Title: Septin11 Septin-11, Rattus norvegicus [B3GNI6]

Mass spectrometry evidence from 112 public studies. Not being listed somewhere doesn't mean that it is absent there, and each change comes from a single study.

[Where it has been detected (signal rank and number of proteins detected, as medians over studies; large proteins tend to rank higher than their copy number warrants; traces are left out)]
visual cortex; #73 of 1900 (1 study)
medial amygdala; #140 of 4500 (1 study)
neurointermediate lobe of pituitary; #240 of 7400 (2 studies, 170 to 320)
cardiac fibroblasts; #170 of 2800 (1 study)
frontal cortex; #240 of 5800 (2 studies, 200 to 280)
lateral septum; #200 of 3800 (1 study)
neocortex; #200 of 3300 (1 study)
lung; #280 of 5100 (3 studies, 190 to 530)
bone marrow mesenchymal stromal cells; #340 of 7300 (1 study)
medial prefrontal cortex; #340 of 4500 (1 study)
hippocampus; #330 of 4200 (10 studies, middle half 250 to 580)
cardiomyocyte-neuron co-culture; #260 of 2500 (1 study)
brain; #320 of 3200 (9 studies, middle half 160 to 410)
glomerulus; #450 of 6200 (1 study)
astrocytes; #280 of 2200 (2 studies, 180 to 380)
cortical neurons; #370 of 3300 (2 studies, 340 to 390)
spleen; #340 of 2600 (1 study)
cerebral cortex; #520 of 3900 (1 study)
cerebellum molecular layer; #600 of 5100 (1 study)
atrial cardiomyocytes; #570 of 4400 (1 study)
spinal dorsal horn; #360 of 1700 (1 study)
NR8383 cells; #540 of 3600 (2 studies, 430 to 660)
trigeminal ganglion; #670 of 4800 (1 study)
spinal cord; #770 of 6200 (3 studies, 350 to 1200)
C6 cells; #320 of 1100 (2 studies, 140 to 500)
cardiomyocytes; #620 of 3500 (4 studies, 380 to 820)
cerebellar white matter; #770 of 4900 (1 study)
nucleus accumbens; #850 of 5900 (2 studies, 440 to 1300)
colon; #500 of 1800 (1 study)
cochlea; #540 of 2000 (1 study)
cultured neuronal cells; #960 of 6300 (1 study)
biotube graft; #520 of 1600 (1 study)
primitive heart tube; #1100 of 7100 (1 study)
thymus; #810 of 3800 (1 study)
PC12 cells; #830 of 3600 (3 studies, 400 to 1000)
heart primordium; #1200 of 7200 (1 study)
kidney tubules; #1100 of 5900 (1 study)
heart ventricle; #710 of 2100 (1 study)
R28 cells; #1000 of 4200 (1 study)
ovary; #760 of 2400 (1 study)
INS-1E cells; #1300 of 6300 (2 studies, 1000 to 1500)
retina; #440 of 690 (1 study)
heart; #1100 of 4000 (11 studies, middle half 840 to 1200)
INS-1 cells; #1400 of 5000 (1 study)
kidney; #1300 of 4000 (6 studies, 640 to 1800)
RCS cells; #1200 of 3400 (1 study)
right ventricle; #670 of 1000 (1 study)
heart left ventricle; #1200 of 3300 (4 studies, 820 to 2000)
liver; #1300 of 3300 (11 studies, middle half 1100 to 1400)
INS-1 832/13 cells; #1300 of 3200 (1 study)
ependymal cells; #760 of 1100 (1 study)
skeletal muscle; #1200 of 2600 (2 studies, 820 to 1600)
submandibular gland; #1700 of 4700 (1 study)
oligodendrocyte precursor cells; #1700 of 3400 (1 study)
testis; #1700 of 3000 (4 studies, 1100 to 2400)
prostate; #2500 of 3900 (1 study)

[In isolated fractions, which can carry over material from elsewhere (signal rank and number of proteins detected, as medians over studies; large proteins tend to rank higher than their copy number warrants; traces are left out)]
frontal cortex, synaptosomes; #160 of 6700 (1 study)
hippocampus, synaptoneurosomes; #120 of 3800 (1 study)
cultured neurons, membranes; #130 of 2300 (1 study)
prefrontal cortex, synaptosomes; #140 of 1800 (1 study)
striatum, membranes; #170 of 2400 (1 study)
prefrontal cortex, synaptosol; #110 of 850 (1 study)
forebrain, nucleus; #120 of 850 (1 study)
prefrontal cortex, non-synaptic mitochondria; #130 of 960 (1 study)
prefrontal cortex, cytosol; #150 of 1200 (2 studies)
precision-cut lung slices, culture medium; #65 of 220 (1 study)
neonatal ventricular myocytes, culture medium; #150 of 620 (1 study)
PC12 cells, culture medium; #330 of 1900 (1 study)
cardiomyocytes, membranes and myofilaments; #350 of 1500 (1 study)
hippocampus, synaptosomes; #430 of 2100 (1 study)
INS-1E cells, cytoplasm; #780 of 6800 (1 study)
brain, synaptic vesicles; #510 of 2300 (2 studies, 330 to 690)
right ventricle, mitochondria; #540 of 2500 (1 study)
L6 myoblasts, membranes; #980 of 6200 (1 study)
cultured neuronal cells, culture medium; #740 of 2900 (1 study)

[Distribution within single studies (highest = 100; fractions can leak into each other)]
brain 100, lung 48, spleen 25, kidney 16, down to testis 5
lung 100, kidney 44, skeletal muscle 25, testis 15
brain 100, kidney 36, liver 24, testis 20
fractions of INS-1E cells: cytoplasm 100, whole 34, nucleus 7, membranes 5

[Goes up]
secreted proteins in the culture medium of rat PC12 cells | VAMP7 knockout vs wild type | 2.6x (n=3)

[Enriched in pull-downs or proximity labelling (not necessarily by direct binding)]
anti-AKAP2 immunoprecipitations from primary rat cardiac fibroblasts | AKAP2 immunoprecipitation vs control IgG | 2.2x (n=3)

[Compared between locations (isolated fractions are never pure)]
Rattus norvegicus brain | synaptic vesicle fraction vs synaptosome fraction | 4x lower (n=3)
Rattus norvegicus | brain vs liver | 4x higher (n=3)
Rattus norvegicus | cardiac fibroblasts vs cardiomyocytes | 1.9x higher (n=3)
Rattus norvegicus INS-1E cells | cytoplasm vs total lysate | 2.2x higher (n=3)
Rattus norvegicus INS-1E cells | membrane fraction vs total lysate | 7.5x lower (n=3)
Rattus norvegicus INS-1E cells | nucleus vs total lysate | 5.2x lower (n=3)
Rattus norvegicus | kidney vs lung | 2.7x lower (n=8, technical repeats)
Rattus norvegicus | tubules vs glomeruli, after ex vivo perifusion | 3.1x lower (n=3)
Rattus norvegicus | liver vs brain | 11x lower (n=8, technical repeats)
Rattus norvegicus | lung vs kidney | 2.2x higher (n=4)
Rattus norvegicus | leg muscle vs kidney | 1.6x lower (n=4)
Rattus norvegicus | testis vs kidney | 2.8x lower (n=4)